# Zymomonas mobilis ZM4 two hours into ammonium depletion versus ammonium-replete cultures

Zymomonas mobilis cultures starting with limited ammonium were followed as they switched to fixing dinitrogen. Two hours after the first sample, they were compared with cultures growing on 15 mM ammonium. Nitrogen fixation requires the nif-encoded nitrogenase and the machinery that builds its iron-molybdenum cofactor.

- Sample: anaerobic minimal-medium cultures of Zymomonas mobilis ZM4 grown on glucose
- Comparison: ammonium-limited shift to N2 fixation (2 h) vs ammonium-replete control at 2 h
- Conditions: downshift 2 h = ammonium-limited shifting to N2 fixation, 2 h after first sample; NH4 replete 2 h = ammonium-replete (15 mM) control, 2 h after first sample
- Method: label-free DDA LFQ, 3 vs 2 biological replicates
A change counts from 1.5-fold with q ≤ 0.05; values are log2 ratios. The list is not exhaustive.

Of 1666 proteins compared, 70 were higher and 103 lower in “downshift 2 h” than in “NH4 replete 2 h”.

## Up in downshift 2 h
ZMO2009 (DUF465 domain-containing protein): +5.8, q=3e-05; ZMO1832 (Iron-sulfur cluster assembly accessory protein): +4.8, q=1e-05; ZMO1833 (Nitrogen-fixing NifU domain protein): +3.9, q=1e-05; ZMO1835 (Homocitrate synthase): +3.9, q=2e-06; ZMO0795 (TonB-dependent receptor plug): +3.4, q=0.04; ZMO1826 (Nitrogenase iron-molybdenum cofactor biosynthesis protein NifE): +2.8, q=2e-06; nifW (Nitrogenase-stabilizing/protective protein NifW): +2.8, q=3e-05; ZMO1829 (Nitrogen fixation protein): +2.7, q=1e-05; ZMO1827 (Nitrogenase iron-molybdenum cofactor biosynthesis protein NifN): +2.5, q=3e-06; ZMO1828 (Nitrogen fixation protein NifX): +2.4, q=4e-05.
ZMO1834 (Cysteine desulfurase): +2.4, q=2e-06; ZMO1819 (NifZ family protein): +2.3, q=0.0003; ZMO1837 (Putative pyrophosphorylase ModD): +2.3, q=1e-05; ZMO1817 (FeMo cofactor biosynthesis protein NifB): +2.2, q=9e-06; ZMO2028 (Ferredoxin III): +2.1, q=9e-05; ZMO1824 (Nitrogenase protein alpha chain): +2.1, q=1e-05; ZMO1825 (Nitrogenase molybdenum-iron protein beta chain): +2.0, q=6e-06; ZMO0038: +2.0, q=3e-05; ZMO1820 (Nitrogen fixation protein FixT): +2.0, q=8e-05; nifH (Nitrogenase iron protein): +2.0, q=1e-05.
ZMO1848 (Periplasmic binding protein): +1.9, q=8e-06; ZMO1831 (NifQ family protein): +1.8, q=0.0001; ZMO1838 (TOBE domain protein): +1.7, q=0.001; ZMO1380 (Transcriptional regulator, AraC family): +1.7, q=0.0008; ZMO1815 (TonB-dependent siderophore receptor): +1.6, q=1e-05; ZMO1298 (TonB-dependent receptor plug): +1.5, q=1e-05; ZMO1846 (ABC transporter related protein): +1.5, q=0.0005; ZMO0631 (Sigma54 specific transcriptional regulator, Fis family): +1.4, q=0.0008; ZMO1816 (Nif-specific regulatory protein): +1.4, q=3e-05; ZMO1821 (SIR2-like domain-containing protein): +1.3, q=0.0004.
ZMO0665 (YnbE-like lipoprotein): +1.3, q=0.002; ZMO0560 (Aminotransferase class I and II): +1.3, q=1e-05; ZMO0213 (Outer membrane autotransporter barrel domain protein): +1.3, q=0.007; ZMO0740 (CsbD family protein): +1.2, q=0.0005; ZMO1811: +1.2, q=9e-05; ZMO1497 (Amino acid permease-associated region): +1.1, q=0.0003; ZMO0319 (WGR domain protein): +1.0, q=0.006; ZMO0309 (Uncharacterized oxidoreductase YghA): +1.0, q=0.0009; ZMO1008 (FAD linked oxidase domain protein): +1.0, q=9e-05; ZMO0122 (Uncharacterized protein): +0.9, q=0.005.
ZMO0668 (ATP synthase F(0) sector subunit c): +0.9, q=0.007; ZMO1812: +0.9, q=8e-05; ZMO0231 (Uncharacterized protein): +0.9, q=0.0009; ZMO1001 (Amino acid/peptide transporter): +0.9, q=0.005; ZMO1043 (LemA family protein): +0.9, q=0.0008; ZMO0688 (Auxin Efflux Carrier): +0.9, q=0.007; ZMO1754 (Aldehyde Dehydrogenase): +0.8, q=0.003; ZMO1291 (Peptidase S10 serine carboxypeptidase): +0.8, q=0.0005; ZMO1572 (Cytochrome d ubiquinol oxidase, subunit II): +0.8, q=0.02; ZMO0569 (Succinate dehydrogenase, cytochrome b subunit): +0.8, q=0.01.
ZMO1813: +0.7, q=0.002; ZMO1586 (Bacterioferritin): +0.7, q=0.0002; ZMO0422 (Transcriptional regulator, BadM/Rrf2 family): +0.7, q=0.03; ZMO0912 (DUF885 domain-containing protein): +0.7, q=0.0001; ZMO0674 (Cupin domain-containing protein): +0.7, q=0.02; ZMO1780 (Antibiotic biosynthesis monooxygenase): +0.7, q=0.002; ZMO1814: +0.7, q=0.01; ZMO0901 (Phage protein): +0.7, q=0.04; ZMO2033 (Transcriptional regulator, XRE family): +0.7, q=0.03; ZMO1818 (4Fe-4S ferredoxin iron-sulfur binding domain protein): +0.6, q=0.008.
ZMO1040 (TonB-dependent receptor): +0.6, q=0.003; ZMO0223 (Putative auto-transporter adhesin head GIN domain-containing protein): +0.6, q=0.001; ZMO1919 (Thiol-disulfide isomerase): +0.6, q=0.003; ZMO0998: +0.6, q=0.004; ZMO1808 (Uncharacterized protein): +0.6, q=0.009; ZMO0916 (Heavy metal transport/detoxification protein): +0.6, q=0.0009; ZMO1628 (PepSY-associated TM helix domain protein): +0.6, q=0.03; ZMO0794 (Prolyl oligopeptidase): +0.6, q=0.0005; phoC (Acid phosphatase): +0.6, q=0.0003; ZMO0969 (Xanthine/uracil/vitamin C permease): +0.6, q=0.04.

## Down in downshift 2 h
ZMO1020 (ornithine decarboxylase): -6.6, q=0.0001; ZMO0469 (Uncharacterized protein): -4.2, q=0.0005; ZMO0604 (Flagellin domain protein): -3.5, q=1e-05; ZMO1530 (KpsF/GutQ family protein): -3.1, q=2e-05; ZMOp211: -2.9, q=0.001; ZMO1607 (Septum formation initiator): -2.8, q=0.0008; ZMO1417 (DEAD/DEAH box helicase domain protein): -2.6, q=2e-06; ZMO0508 (GCN5-related N-acetyltransferase): -2.4, q=0.0001; ZMO1242 (Uncharacterized protein ZMO1242): -2.4, q=0.004; ZMO1581 (Antibiotic biosynthesis monooxygenase): -2.3, q=0.0001; ZMO1026 (Uncharacterized protein): -2.2, q=2e-05; ZMO1787 (Uncharacterized protein): -2.1, q=0.0006; dxs2 (1-deoxy-D-xylulose-5-phosphate synthase 2): -2.1, q=3e-05; ZMO1545 (Heat shock protein DnaJ domain protein): -2.1, q=0.004.
ZMO0824 (Uncharacterized protein): -1.9, q=0.0003; ZMO1355 (ABC transporter related protein): -1.9, q=2e-05; cheD (Probable chemoreceptor glutamine deamidase CheD): -1.9, q=0.001; dxs1 (1-deoxy-D-xylulose-5-phosphate synthase 1): -1.8, q=0.0009; ZMO1354 (OmpA/MotB domain protein): -1.8, q=8e-05; ZMO1304 (YbjN domain-containing protein): -1.7, q=0.002; ZMO0221 (Transcriptional regulator, CarD family): -1.6, q=3e-05; ZMO0208 (GCN5-related N-acetyltransferase): -1.6, q=0.0007; ZMO0605 (Flagellar hook-associated protein 1): -1.6, q=2e-05; ZMOp121: -1.6, q=8e-05; ZMO1490 (Outer membrane protein beta-barrel domain-containing protein): -1.6, q=0.0003; ZMO1402 (Iron-sulfur cluster assembly accessory protein): -1.5, q=0.0003; dnaA (Chromosomal replication initiator protein DnaA): -1.5, q=9e-05; rpsQ (Small ribosomal subunit protein uS17): -1.5, q=0.0001.
ZMO0373 (HTH cro/C1-type domain-containing protein): -1.4, q=0.01; ZMO0641 (Flagellar hook-length control protein-like C-terminal domain-containing protein): -1.4, q=0.009; ZMO1198 (5-aminolevulinate synthase): -1.4, q=0.0007; ZMO1622: -1.3, q=6e-05; ZMO0809 (UPF0235 protein ZMO0809): -1.3, q=0.0007; ZMOp124: -1.3, q=8e-05; ZMO0718: -1.3, q=0.003; ZMOp331: -1.3, q=0.003; rimP (Ribosome maturation factor RimP): -1.3, q=4e-05; ybeY (Endoribonuclease YbeY): -1.3, q=0.003; ZMO2031: -1.3, q=0.004; ZMO0133 (Sel1 domain protein repeat-containing protein): -1.3, q=0.0005; ZMOp217: -1.2, q=0.01; ZMO0394 (Uncharacterized protein): -1.2, q=0.03.
miaB (tRNA-2-methylthio-N(6)-dimethylallyladenosine synthase): -1.2, q=0.0001; ZMO0506 (Class I peptide chain release factor): -1.2, q=0.007; ZMO1491 (Outer membrane protein beta-barrel domain-containing protein): -1.2, q=0.002; ZMOp122: -1.2, q=0.01; ZMO0638 (Uncharacterized protein): -1.1, q=0.0008; ZMOp201: -1.1, q=0.001; ZMOp430: -1.1, q=0.004; ZMO0736 (Biotin carboxyl carrier protein of acetyl-CoA carboxylase): -1.1, q=0.05; ZMO1205 (Uncharacterized protein): -1.0, q=0.003; ZMO1271 (uroporphyrinogen-III C-methyltransferase): -1.0, q=0.0003; ZMO0448 (Cell wall hydrolase SleB): -1.0, q=0.05; ZMOp219: -1.0, q=0.003; ZMO0388 (Uncharacterized protein): -1.0, q=0.05; ZMO0069 (Major tail tube protein): -1.0, q=0.009.
ZMO1403 (Peptidase M23): -1.0, q=0.002; ZMO0754 (Sterol-binding domain protein): -0.9, q=0.003; ZMO0652 (Flagellar secretion chaperone FliS): -0.9, q=0.0002; ZMO0079 (Response regulator receiver protein): -0.9, q=0.005; ZMO1276 (Uncharacterized protein): -0.9, q=0.006; ZMO1317 (Thymidylate kinase): -0.9, q=0.001; ZMO0737: -0.9, q=0.009; ZMO1570 (Formate acetyltransferase): -0.9, q=9e-05; ZMO0606 (Flagellar protein FlgJ N-terminal domain-containing protein): -0.9, q=0.003; ZMO0622 (Uncharacterized protein): -0.9, q=0.004; ZMO1057 (GCN5-related N-acetyltransferase): -0.9, q=0.0001; ZMOp434: -0.9, q=0.002; ZMOp102: -0.8, q=0.003; ZMO1186 (Lytic transglycosylase catalytic): -0.8, q=0.0004.
ZMO1672 (Uncharacterized protein): -0.8, q=0.02; ZMO1753 (ferredoxin--NADP(+) reductase): -0.8, q=0.001; ZMO1569 (Pyruvate formate-lyase-activating enzyme): -0.8, q=0.003; ZMO1071 (MiaB-like tRNA modifying enzyme): -0.8, q=0.0005; proB (Glutamate 5-kinase): -0.8, q=0.007; ZMO0894 (NERD domain protein): -0.8, q=0.003; ZMO1025 (Anaerobic ribonucleoside-triphosphate reductase): -0.8, q=9e-05; ZMOp427: -0.8, q=0.04; ZMO1669: -0.8, q=0.0006; ZMO1636 (Import inner membrane translocase subunit Tim44): -0.8, q=0.001; ZMO0243 (Uncharacterized protein): -0.8, q=0.004; obg (GTPase Obg): -0.8, q=0.0006; ZMO0124 (ATPase-like protein): -0.8, q=0.001; ZMO1287 (Glycosyl transferase group 1): -0.7, q=0.003.
ZMO2014 (Uncharacterized protein): -0.7, q=0.0006; ZMO0999 (Threonylcarbamoyl-AMP synthase): -0.7, q=0.0006; ZMO1797: -0.7, q=0.0005; ZMO0989 (Heat shock protein Hsp20): -0.7, q=0.0006; ZMO1127 (tRNA-dihydrouridine synthase): -0.7, q=0.005; ZMO1922 (Capsule polysaccharide biosynthesis protein): -0.7, q=0.001; ZMO1859 (Carbohydrate-selective porin OprB): -0.7, q=0.008; ZMOp231: -0.7, q=0.004; murD (UDP-N-acetylmuramoylalanine--D-glutamate ligase): -0.7, q=0.0006; ZMO1139 (Acetolactate synthase): -0.6, q=0.0002; ZMO1746 (Methionine synthase): -0.6, q=0.0007; ZMO1117 (Glutamate synthase [NADPH] large chain): -0.6, q=0.0004; ZMO1116 (Glutamate synthase, small subunit): -0.6, q=0.0006; ZMO0681 (CRISPR-associated helicase Cas3 family): -0.6, q=0.005.
ZMO1010 (Cytoplasmic protein): -0.6, q=0.03; ZMOp129: -0.6, q=0.003; ZMO0962 (N-acetylglucosamine-6-phosphate deacetylase): -0.6, q=0.008; ZMO0724: -0.6, q=0.0005; greA (Transcription elongation factor GreA): -0.6, q=0.007.

Nearly the entire nif cluster is higher, including nitrogenase subunits, NifH, homocitrate synthase, NifB, NifX and cofactor biosynthesis proteins, along with ferredoxin III and the Nif-specific regulator. Among decreases, ornithine decarboxylase falls about 95-fold, and flagellin, CheD and both deoxyxylulose 5-phosphate synthases of the MEP isoprenoid pathway are lower. Lower levels of a ribosomal protein and DnaA fit slower growth as ammonium runs out.